== CHLRE_08g358540v5, YdbS-like PH domain-containing protein, Chlamydomonas reinhardtii ==

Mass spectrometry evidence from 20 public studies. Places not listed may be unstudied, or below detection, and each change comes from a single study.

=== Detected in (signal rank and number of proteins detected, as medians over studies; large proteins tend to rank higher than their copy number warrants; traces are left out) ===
cultured cells — rank 1000 of 2600 (17 studies, middle half 770 to 1100)

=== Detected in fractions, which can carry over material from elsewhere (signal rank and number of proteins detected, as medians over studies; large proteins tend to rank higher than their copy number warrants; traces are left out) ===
thylakoids, BN-PAGE gel region — rank 130 of 820 (1 study)
cultured cells, membranes — rank 390 of 1800 (1 study)
cultured cells, thylakoid membranes — rank 340 of 1300 (1 study)
cultured cells, thylakoids — rank 570 of 2200 (1 study)

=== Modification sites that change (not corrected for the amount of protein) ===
T227 phosphorylation (CHLRE_08g358540v5): high light for 24 h vs normal light, in Chlamydomonas reinhardtii cells grown photoautotrophically in TP medium (strains CC-124, CC-125 and CC-4375 IFT46::YFP): 1.9x higher (n=12)